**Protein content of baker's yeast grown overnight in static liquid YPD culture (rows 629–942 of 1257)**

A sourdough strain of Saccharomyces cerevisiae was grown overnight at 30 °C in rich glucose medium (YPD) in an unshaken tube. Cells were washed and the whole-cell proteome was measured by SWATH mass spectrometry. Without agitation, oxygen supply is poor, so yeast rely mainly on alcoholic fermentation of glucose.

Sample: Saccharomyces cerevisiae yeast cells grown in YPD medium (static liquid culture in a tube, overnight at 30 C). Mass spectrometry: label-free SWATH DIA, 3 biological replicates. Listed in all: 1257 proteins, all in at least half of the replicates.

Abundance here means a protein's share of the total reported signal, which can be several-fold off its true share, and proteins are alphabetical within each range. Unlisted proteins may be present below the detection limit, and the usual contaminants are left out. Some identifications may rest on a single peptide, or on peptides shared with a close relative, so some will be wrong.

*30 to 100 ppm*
* AP
* APE3
* ARG7
* AWRI1631_90260
* CENPK1137D_1012
* CENPK1137D_1028
* CENPK1137D_1055
* CENPK1137D_1066
* CENPK1137D_1075
* CENPK1137D_1079
* CENPK1137D_1157
* CENPK1137D_1161
* CENPK1137D_1185
* CENPK1137D_1187
* CENPK1137D_1241
* CENPK1137D_1283
* CENPK1137D_1295
* CENPK1137D_1308
* CENPK1137D_1358
* CENPK1137D_1379
* CENPK1137D_1421
* CENPK1137D_1496
* CENPK1137D_1510
* CENPK1137D_1569
* CENPK1137D_1573
* CENPK1137D_1574
* CENPK1137D_1587
* CENPK1137D_1638
* CENPK1137D_18
* CENPK1137D_1803
* CENPK1137D_1913
* CENPK1137D_1927
* CENPK1137D_2035
* CENPK1137D_2066
* CENPK1137D_218
* CENPK1137D_2192
* CENPK1137D_2216
* CENPK1137D_2236
* CENPK1137D_2239
* CENPK1137D_225
* CENPK1137D_2275
* CENPK1137D_232
* CENPK1137D_2341
* CENPK1137D_2378
* CENPK1137D_240
* CENPK1137D_2404
* CENPK1137D_245
* CENPK1137D_2456
* CENPK1137D_253
* CENPK1137D_2619
* CENPK1137D_2660
* CENPK1137D_2694
* CENPK1137D_2793
* CENPK1137D_2855
* CENPK1137D_2860
* CENPK1137D_2877
* CENPK1137D_2897
* CENPK1137D_2918
* CENPK1137D_2961
* CENPK1137D_2968
* CENPK1137D_3095
* CENPK1137D_314
* CENPK1137D_3151
* CENPK1137D_3174
* CENPK1137D_3328
* CENPK1137D_3391
* CENPK1137D_341
* CENPK1137D_3443
* CENPK1137D_3475
* CENPK1137D_3530
* CENPK1137D_3619
* CENPK1137D_3622
* CENPK1137D_3668
* CENPK1137D_3699
* CENPK1137D_3797
* CENPK1137D_3825
* CENPK1137D_383
* CENPK1137D_3856
* CENPK1137D_3881
* CENPK1137D_3964
* CENPK1137D_3977
* CENPK1137D_3993
* CENPK1137D_3998
* CENPK1137D_4001
* CENPK1137D_4057
* CENPK1137D_4058
* CENPK1137D_4152
* CENPK1137D_418
* CENPK1137D_4279
* CENPK1137D_4345
* CENPK1137D_4372
* CENPK1137D_4400
* CENPK1137D_4409
* CENPK1137D_4440
* CENPK1137D_4497
* CENPK1137D_4500
* CENPK1137D_4506
* CENPK1137D_4524
* CENPK1137D_4598
* CENPK1137D_4634
* CENPK1137D_4637
* CENPK1137D_4642
* CENPK1137D_4646
* CENPK1137D_4660
* CENPK1137D_4701
* CENPK1137D_4712
* CENPK1137D_4809
* CENPK1137D_4880
* CENPK1137D_4891
* CENPK1137D_4893
* CENPK1137D_4943
* CENPK1137D_4956
* CENPK1137D_5103
* CENPK1137D_5120
* CENPK1137D_5134
* CENPK1137D_5140
* CENPK1137D_5143
* CENPK1137D_5205
* CENPK1137D_5259
* CENPK1137D_5278
* CENPK1137D_5292
* CENPK1137D_5314
* CENPK1137D_5405
* CENPK1137D_557
* CENPK1137D_581
* CENPK1137D_583
* CENPK1137D_780
* CENPK1137D_820
* CENPK1137D_890
* CENPK1137D_903
* CENPK1137D_908
* CENPK1137D_919
* CENPK1137D_990
* EC1118_1B15_3180g
* FAA1_1
* HCR1
* HXT4
* K7_COX15
* K7_HOG1
* K7_OYE2
* K7_SSA2
* K7_TAF14
* K7_VTC2
* K7_YHR020W
* LYS21_1
* M9VAG5 – S-(hydroxymethyl)glutathione dehydrogenase
* MRI1
* REP1
* SEY1
* sod2
* SPAR_M00030
* SU7_0363
* SU7_1342
* SU7_1426
* SU7_2932
* TIF6
* TIR3
* VIN7_0432
* VIN7_1082
* VIN7_2632
* VIN7_2991
* VIN7_3156
* VIN7_3420
* VIN7_3654
* VIN7_3682
* VIN7_3771
* VIN7_5933
* VIN7_9446
* VIN7_9448
* YER094C
* YOL016C
* YPL154C

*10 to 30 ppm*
* AWRI1631_122920
* BNA4
* CDC13
* CDC14
* CENPK1137D_1094
* CENPK1137D_1107
* CENPK1137D_1145
* CENPK1137D_1172
* CENPK1137D_1174
* CENPK1137D_120
* CENPK1137D_1214
* CENPK1137D_1220
* CENPK1137D_1269
* CENPK1137D_1365
* CENPK1137D_1397
* CENPK1137D_140
* CENPK1137D_1426
* CENPK1137D_1456
* CENPK1137D_1609
* CENPK1137D_1692
* CENPK1137D_1721
* CENPK1137D_1729
* CENPK1137D_1745
* CENPK1137D_1762
* CENPK1137D_1799
* CENPK1137D_1807
* CENPK1137D_1825
* CENPK1137D_1835
* CENPK1137D_1840
* CENPK1137D_1859
* CENPK1137D_1872
* CENPK1137D_1914
* CENPK1137D_1989
* CENPK1137D_2011
* CENPK1137D_2043
* CENPK1137D_2092
* CENPK1137D_2135
* CENPK1137D_2158
* CENPK1137D_2194
* CENPK1137D_2241
* CENPK1137D_2277
* CENPK1137D_2459
* CENPK1137D_2482
* CENPK1137D_2538
* CENPK1137D_2548
* CENPK1137D_2634
* CENPK1137D_2671
* CENPK1137D_2766
* CENPK1137D_2784
* CENPK1137D_2850
* CENPK1137D_2863
* CENPK1137D_2869
* CENPK1137D_2912
* CENPK1137D_2949
* CENPK1137D_2952
* CENPK1137D_302
* CENPK1137D_3048
* CENPK1137D_3068
* CENPK1137D_3090
* CENPK1137D_3112
* CENPK1137D_312
* CENPK1137D_3165
* CENPK1137D_3175
* CENPK1137D_3212
* CENPK1137D_3234
* CENPK1137D_3382
* CENPK1137D_3384
* CENPK1137D_3397
* CENPK1137D_3398
* CENPK1137D_3478
* CENPK1137D_3537
* CENPK1137D_3565
* CENPK1137D_36
* CENPK1137D_361
* CENPK1137D_3630
* CENPK1137D_3633
* CENPK1137D_3677
* CENPK1137D_3700
* CENPK1137D_373
* CENPK1137D_3909
* CENPK1137D_3965
* CENPK1137D_4123
* CENPK1137D_4232
* CENPK1137D_4361
* CENPK1137D_4381
* CENPK1137D_4465
* CENPK1137D_4687
* CENPK1137D_476
* CENPK1137D_4769
* CENPK1137D_4802
* CENPK1137D_5034
* CENPK1137D_5181
* CENPK1137D_5195
* CENPK1137D_5198
* CENPK1137D_5209
* CENPK1137D_5211
* CENPK1137D_533
* CENPK1137D_5351
* CENPK1137D_5413
* CENPK1137D_550
* CENPK1137D_575
* CENPK1137D_608
* CENPK1137D_653
* CENPK1137D_717
* CENPK1137D_779
* CENPK1137D_790
* CENPK1137D_925
* GET1
* GET2
* K7_CHS5
* K7_NOG2
* K7_PMT1
* K7_RPS9A
* K7_SIS2
* K7_YDL063C
* K7_YGL082W
* K7_YHL039W
* K7_YIL091C
* K7_ZRC1
* KO01_01742
* MDN1_1
* MGE1_2
* MGM101
* PET9
* PIM1
* SCY_4979
* SSE1
* STT4
* SU7_2245
* SU7_3686
* SUP35
* TCB3
* TDH1_2
* TIF34
* TRM82
* URE2
* VIN7_0356
* VIN7_1356
* VIN7_2163
* VIN7_2323
* VIN7_2691
* VMA1